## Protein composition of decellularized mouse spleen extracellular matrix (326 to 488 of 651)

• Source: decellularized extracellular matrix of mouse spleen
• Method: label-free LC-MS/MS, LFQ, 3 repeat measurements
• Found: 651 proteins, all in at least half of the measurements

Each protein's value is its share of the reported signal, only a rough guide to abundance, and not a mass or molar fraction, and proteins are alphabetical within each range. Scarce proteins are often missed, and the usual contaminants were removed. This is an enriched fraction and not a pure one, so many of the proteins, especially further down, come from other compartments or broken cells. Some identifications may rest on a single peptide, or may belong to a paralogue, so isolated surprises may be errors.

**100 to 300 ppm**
symbol	accession	name	annotated_in
Acp5	Q05117	Tartrate-resistant acid phosphatase type 5	lysosome
Akap9	Q70FJ1	A-kinase anchor protein 9	Golgi and cytoplasm
Ank1	Q02357	Ankyrin-1	cytoplasm and cytoskeleton
Aqp1	Q02013	Aquaporin-1	cell membrane
Arpc5	Q9CPW4	Actin-related protein 2/3 complex subunit 5	cytoplasm and cytoskeleton
Atp5me	Q06185	ATP synthase F(0) complex subunit e, mitochondrial	mitochondrion
Bin2	D3Z6Q9	Bridging integrator 2	cytoplasm and cell projection
Brk1	Q91VR8	Protein BRICK1	cytoplasm and cytoskeleton
Cd74	P04441	H-2 class II histocompatibility antigen gamma chain	late endosome and lysosome
Cryab	P23927	Alpha-crystallin B chain	cytoplasm and cytosol
Dtna	Q9D2N4	Dystrobrevin alpha	cytoplasm and synapse
Eif4a1/Eif4a2	P60843	Eukaryotic initiation factor 4A-I	cytoplasm and perinuclear region
Filip1l	Q6P6L0	Filamin A-interacting protein 1-like	cytoplasm and membrane
Flot1	O08917	Flotillin-1	cell membrane and endosome
Gp9	O88186	Platelet glycoprotein IX	membrane
H2-Ab1	P14483	H-2 class II histocompatibility antigen, A beta chain	membrane
H2aj/Hist1h2ap/Hist1h2ao/…	Q8R1M2	Histone H2A.J	nucleus and chromosome
Hk1	P17710	Hexokinase-1	mitochondrion and cytoplasm
Hnrnpd	Q60668	Heterogeneous nuclear ribonucleoprotein D0	nucleus and cytoplasm
Hnrnpul2	Q00PI9	Heterogeneous nuclear ribonucleoprotein U-like protein 2	nucleus
Itgb3	O54890	Integrin beta-3	cell membrane and cell projection
Khdrbs1	Q60749	KH domain-containing, RNA-binding, signal transduction-associated protein 1	nucleus and cytoplasm
Lama2	Q60675	Laminin subunit alpha-2	secreted and extracellular space
Lum	P51885	Lumican	secreted and extracellular space
Ndufb9	Q9CQJ8	NADH dehydrogenase [ubiquinone] 1 beta subcomplex subunit 9	mitochondrion
Ndufs1	Q91VD9	NADH-ubiquinone oxidoreductase 75 kDa subunit, mitochondrial	mitochondrion
Nefm	P08553	Neurofilament medium polypeptide	cytoplasm and cytoskeleton
Nes	Q6P5H2	Nestin	
Nup43	P59235	Nucleoporin Nup43	chromosome and centromere
Parp1	P11103	Poly [ADP-ribose] polymerase 1	chromosome and nucleus
Pdhb	Q9D051	Pyruvate dehydrogenase E1 component subunit beta, mitochondrial	mitochondrion
Plxnb2	B2RXS4	Plexin-B2	cell membrane
Prdx5	P99029	Peroxiredoxin-5, mitochondrial	mitochondrion and cytoplasm
Ptrh2	Q8R2Y8	Peptidyl-tRNA hydrolase 2, mitochondrial	mitochondrion
Rab14	Q91V41	Ras-related protein Rab-14	recycling endosome and early endosome membrane
Rpl11	Q9CXW4	Large ribosomal subunit protein uL5	nucleus and nucleolus
Rpl30	P62889	Large ribosomal subunit protein eL30	cytoplasm
Rps15	P62843	Small ribosomal subunit protein uS19	cytoplasm
Rps16	P14131	Small ribosomal subunit protein uS9	cytoplasm and nucleus
Rps2	P25444	Small ribosomal subunit protein uS5	cytoplasm and nucleus
Rps23	P62267	Small ribosomal subunit protein uS12	cytoplasm and cytosol
Rps24	P62849	Small ribosomal subunit protein eS24	cytoplasm and nucleus
Samm50	Q8BGH2	Sorting and assembly machinery component 50 homolog	mitochondrion and cytoplasm
Slc25a5	P51881	ADP/ATP translocase 2	mitochondrion and membrane
Slc4a1	P04919	Band 3 anion transport protein	cell membrane and basolateral cell membrane
Srsf10	Q9R0U0	Serine/arginine-rich splicing factor 10	nucleus

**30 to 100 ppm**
gene	accession	protein_name	annotated_in
Acaa1a	Q921H8	3-ketoacyl-CoA thiolase A, peroxisomal	peroxisome
Acadl	P51174	Long-chain specific acyl-CoA dehydrogenase, mitochondrial	mitochondrion
Acin1	Q9JIX8	Apoptotic chromatin condensation inducer in the nucleus	nucleus and nucleoplasm
Actr3	Q99JY9	Actin-related protein 3	cytoplasm and cytoskeleton
Akap12	Q9WTQ5	A-kinase anchor protein 12	cytoplasm and cytoskeleton
Arf4	P61750	ADP-ribosylation factor 4	Golgi and membrane
Arpc1b	Q9WV32	Actin-related protein 2/3 complex subunit 1B	cytoplasm and cytoskeleton
Arpc5l	Q9D898	Actin-related protein 2/3 complex subunit 5-like protein	cytoplasm and cytoskeleton
Asph	Q8BSY0	Aspartyl/asparaginyl beta-hydroxylase	endoplasmic reticulum and sarcoplasmic reticulum membrane
Atp5pd	Q9DCX2	ATP synthase peripheral stalk subunit d, mitochondrial	mitochondrion
Bst1	Q64277	ADP-ribosyl cyclase/cyclic ADP-ribose hydrolase 2	cell membrane
C3	P01027	Complement C3	secreted and cell surface
Calm3/Calm2/Calm1/…	P0DP28	Calmodulin-3	cytoplasm and cytoskeleton
Cat	P24270	Catalase	peroxisome
Cav2	Q9WVC3	Caveolin-2	nucleus and cytoplasm
Cbx3	P23198	Chromobox protein homolog 3	nucleus
Chmp3	Q9CQ10	Charged multivesicular body protein 3	cytoplasm and cytosol
Clint1	Q99KN9	Clathrin interactor 1	cytoplasm and perinuclear region
Cnn2	Q08093	Calponin-2	
Colec12	Q8K4Q8	Collectin-12	membrane
Cox5b	P19536	Cytochrome c oxidase subunit 5B, mitochondrial	mitochondrion
Cox7a2	P48771	Cytochrome c oxidase subunit 7A2, mitochondrial	mitochondrion
Csrp2	P97314	Cysteine and glycine-rich protein 2	nucleus
Ctnnd1	P30999	Catenin delta-1	cell junction and adherens junction
Ctsg	P28293	Cathepsin G	cell membrane and cytoplasmic granule
Cyb5a	P56395	Cytochrome b5	endoplasmic reticulum and microsome membrane
Cyb5b	Q9CQX2	Cytochrome b5 type B	mitochondrion
Cyc1	Q9D0M3	Cytochrome c1, heme protein, mitochondrial	mitochondrion
Dars1	Q922B2	Aspartate--tRNA ligase, cytoplasmic	cytoplasm
Dbt	P53395	Lipoamide acyltransferase component of branched-chain alpha-keto acid dehydrogenase complex, mitochondrial	mitochondrion
Ddx17	Q501J6	Probable ATP-dependent RNA helicase DDX17	nucleus and nucleolus
Dmd	P11531	Dystrophin	cell membrane and sarcolemma
Dnaja1	P63037	DnaJ homolog subfamily A member 1	membrane and cytoplasm
Dstn	Q9R0P5	Destrin	
Efemp1	Q8BPB5	EGF-containing fibulin-like extracellular matrix protein 1	secreted and extracellular space
Elob	P62869	Elongin-B	nucleus
Emc2	Q9CRD2	ER membrane protein complex subunit 2	endoplasmic reticulum
Emilin2	Q8K482	EMILIN-2	secreted and extracellular space
Epb41l2	O70318	Band 4.1-like protein 2	cytoplasm and cytoskeleton
Erh	P84089	Enhancer of rudimentary homolog	nucleus
Evl	P70429	Ena/VASP-like protein	cytoplasm and cytoskeleton
Fbn1	Q61554	Fibrillin-1	secreted and extracellular space
Fermt3	Q8K1B8	Fermitin family homolog 3	cell projection and podosome
Fgl2	P12804	Fibroleukin	secreted
Flot2	Q60634	Flotillin-2	cell membrane and membrane
Fus	P56959	RNA-binding protein FUS	nucleus
Gpx4	O70325	Phospholipid hydroperoxide glutathione peroxidase GPX4	mitochondrion and cytoplasm
H2-Aa	P14438	H-2 class II histocompatibility antigen, A-U alpha chain	membrane
Hsp90aa1	P07901	Heat shock protein HSP 90-alpha	nucleus and cytoplasm
Idh3a	Q9D6R2	Isocitrate dehydrogenase [NAD] subunit alpha, mitochondrial	mitochondrion
Itga1	Q3V3R4	Integrin alpha-1	membrane
Itga6	Q61739	Integrin alpha-6	cell membrane
Krt19	P19001	Keratin, type I cytoskeletal 19	
Lcp1	Q61233	Plastin-2	cytoplasm and cytoskeleton
Ldha	P06151	L-lactate dehydrogenase A chain	cytoplasm
Lpp	Q8BFW7	Lipoma-preferred partner homolog	nucleus and cytoplasm
Lrp1	Q91ZX7	Prolow-density lipoprotein receptor-related protein 1	cell membrane and membrane
Lrrc59	Q922Q8	Leucine-rich repeat-containing protein 59	microsome membrane and endoplasmic reticulum
Macroh2a1	Q9QZQ8	Core histone macro-H2A.1	nucleus and chromosome
Mfge8	P21956	Lactadherin	membrane and secreted
Mmrn1	B2RPV6	Multimerin-1	secreted
Mtco2	P00405	Cytochrome c oxidase subunit 2	mitochondrion
Mylk	Q6PDN3	Myosin light chain kinase, smooth muscle	cytoplasm and cell projection
Ndufa4	Q62425	Cytochrome c oxidase subunit NDUFA4	mitochondrion
Ndufb1	P0DN34	NADH dehydrogenase [ubiquinone] 1 beta subcomplex subunit 1	mitochondrion
Ndufb4	Q9CQC7	NADH dehydrogenase [ubiquinone] 1 beta subcomplex subunit 4	mitochondrion
Ndufb8	Q9D6J5	NADH dehydrogenase [ubiquinone] 1 beta subcomplex subunit 8, mitochondrial	mitochondrion
Ndufs3	Q9DCT2	NADH dehydrogenase [ubiquinone] iron-sulfur protein 3, mitochondrial	mitochondrion
Ndufs8	Q8K3J1	NADH dehydrogenase [ubiquinone] iron-sulfur protein 8, mitochondrial	mitochondrion
Nipsnap2	O55126	Protein NipSnap homolog 2	mitochondrion and cytoplasm
Nup62	Q63850	Nuclear pore glycoprotein p62	nucleus and nuclear pore complex
P4hb	P09103	Protein disulfide-isomerase	endoplasmic reticulum and melanosome
Pcbp2	Q61990	Poly(rC)-binding protein 2	nucleus and cytoplasm
Pdlim3	O70209	PDZ and LIM domain protein 3	cytoplasm and myofibril
Pgk1	P09411	Phosphoglycerate kinase 1	cytoplasm and cytosol
Plbd1	Q8VCI0	Phospholipase B-like 1	lysosome
Plek	Q9JHK5	Pleckstrin	
Pnn	O35691	Pinin	nucleus and cell junction
Prss34	Q80UR4	Mast cell protease-11	
Psmc4	P54775	26S proteasome regulatory subunit 6B	cytoplasm and nucleus
Rab18	P35293	Ras-related protein Rab-18	endoplasmic reticulum and Golgi
Rac2/Rac3	Q05144	Ras-related C3 botulinum toxin substrate 2	cytoplasm and membrane
Rad21	Q61550	Double-strand-break repair protein rad21 homolog	nucleus and chromosome
Rap2a/Rap2c/Rap2b	Q80ZJ1	Ras-related protein Rap-2a	midbody and cell projection
Rbm25	B2RY56	RNA-binding protein 25	nucleus and cytoplasm
Rpl22	P67984	Large ribosomal subunit protein eL22	cytoplasm
Rpl23a	P62751	Large ribosomal subunit protein uL23	cytoplasm and nucleus
Rpl24	Q8BP67	Large ribosomal subunit protein eL24	cytoplasm
Rpl28	P41105	Large ribosomal subunit protein eL28	cytoplasm
Rpl3	P27659	Large ribosomal subunit protein uL3	nucleus and nucleolus
Rpl32	P62911	Large ribosomal subunit protein eL32	cytoplasm
Rpl38	Q9JJI8	Large ribosomal subunit protein eL38	cytoplasm
Rps11	P62281	Small ribosomal subunit protein uS17	cytoplasm and nucleus
Rps14	P62264	Small ribosomal subunit protein uS11	cytoplasm and nucleus
Rps19	Q9CZX8	Small ribosomal subunit protein eS19	cytoplasm and nucleus
Rps25	P62852	Small ribosomal subunit protein eS25	cytoplasm
Rps6	P62754	Small ribosomal subunit protein eS6	cytoplasm and nucleus
Rpsa	P14206	Small ribosomal subunit protein uS2	cell membrane and cytoplasm
S100a13	P97352	Protein S100-A13	cytoplasm and secreted
Septin8	Q8CHH9	Septin-8	cytoplasm and cytoskeleton
Serpina3k	P07759	Serine protease inhibitor A3K	secreted
Sfxn3	Q91V61	Sideroflexin-3	mitochondrion
Smarcc2/Smarcc1	Q6PDG5	SWI/SNF complex subunit SMARCC2	nucleus
Snap23	O09044	Synaptosomal-associated protein 23	cell membrane and synapse
Ssbp1	Q9CYR0	Single-stranded DNA-binding protein, mitochondrial	mitochondrion
Stab2	Q8R4U0	Stabilin-2	cytoplasm and cell membrane
Tgfb1	P04202	Transforming growth factor beta-1 proprotein	secreted and extracellular space
Tor1aip1	Q921T2	Torsin-1A-interacting protein 1	nucleus
Tpi1	P17751	Triosephosphate isomerase	cytoplasm
Tuba4a	P68368	Tubulin alpha-4A chain	cytoplasm and cytoskeleton
Vapa	Q9WV55	Vesicle-associated membrane protein-associated protein A	endoplasmic reticulum and cell membrane
Vapb	Q9QY76	Vesicle-associated membrane protein-associated protein B	endoplasmic reticulum
Vasp	P70460	Vasodilator-stimulated phosphoprotein	cytoplasm and cytoskeleton
Vat1	Q62465	Synaptic vesicle membrane protein VAT-1 homolog	cytoplasm and mitochondrion
Vcp	Q01853	Transitional endoplasmic reticulum ATPase	cytoplasm and cytosol
Ywhab	Q9CQV8	14-3-3 protein beta/alpha	cytoplasm and melanosome
Ywhag	P61982	14-3-3 protein gamma	cytoplasm and cytosol